Metabolites detected in soleus muscle of wild-type mice by GC-TOF-MS

Soleus muscles were taken from wild-type male mice aged 45–50 days, the control group in a study of the Ndufs4 knockout, a mouse model of the mitochondrial disorder Leigh syndrome. Ndufs4 encodes a subunit of respiratory complex I. The mice were fasted overnight and killed in the morning, and the soleus, a slow-twitch oxidative muscle, was snap-frozen. Polar and small lipophilic metabolites were extracted and analysed as trimethylsilyl derivatives by untargeted gas chromatography–time-of-flight mass spectrometry.

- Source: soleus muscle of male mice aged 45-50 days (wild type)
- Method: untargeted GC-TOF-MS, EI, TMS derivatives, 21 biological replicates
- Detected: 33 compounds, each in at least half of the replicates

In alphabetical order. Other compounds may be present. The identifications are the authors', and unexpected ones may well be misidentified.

- 2,3,4-Trihydroxybutyric acid [detected in 20 of 21]
- 2-Aminobutyric acid
- 2-Hydroxyglutaric acid
- 3-Aminoisobutyric acid
- 3-Hydroxybutyric acid [detected in 19 of 21]
- Alanine
- Aminomalonic acid
- Aspartic acid
- Fumaric acid
- Glycerol
- Glycine
- Glycolic acid
- Isoleucine
- Lactic acid
- Leucine
- Malic acid
- Malonic acid
- MG 18:2
- Myristic acid
- N-Acetylglucosamine
- Oleic acid
- Oxalic acid
- Palmitic acid
- Phosphoric acid
- Proline
- Pyroglutamic acid
- Pyruvic acid
- Serine
- Stearic acid
- Succinic acid
- Threonine
- Urea
- Valine

The detected compounds include many amino acids, the citric acid cycle intermediates succinate, fumarate and malate, the glycolytic end products lactate and pyruvate, and free long-chain fatty acids such as palmitic, stearic and oleic acid. The ketone body 3-hydroxybutyrate fits the overnight fast. The list is not ordered by amount.